Title: Gallus gallus HEXA, Beta-N-acetylhexosaminidase

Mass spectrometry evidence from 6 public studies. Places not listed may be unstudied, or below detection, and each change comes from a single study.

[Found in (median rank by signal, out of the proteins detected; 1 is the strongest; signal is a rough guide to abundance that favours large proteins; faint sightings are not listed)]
- bursa of Fabricius (Gallus gallus with Reticuloendotheliosis virus)	rank 1200 of 5600 (1 study)
- liver	rank 1600 of 5300 (1 study)
- brain	rank 2200 of 6300 (1 study)
- chondrogenic micromass culture	rank 3300 of 5900 (1 study)
- DT40 cells	rank 3800 of 6100 (1 study)

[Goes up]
- day 15 vs day 1 of chondrogenic culture [chondrogenic micromass cultures from chicken embryonic limb bud chondroprogenitor cells]: 9.4x (n=3)
- day 6 vs day 1 of chondrogenic culture [chondrogenic micromass cultures from chicken embryonic limb bud chondroprogenitor cells]: 5x (n=3)

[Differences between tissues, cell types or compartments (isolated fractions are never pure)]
- migrasomes (collagen) vs cell body [Gallus gallus embryo cells]: 2.7x higher (n=3)
- migrasomes (trypsin) vs cell body [Gallus gallus embryo cells]: 2.6x higher (n=2)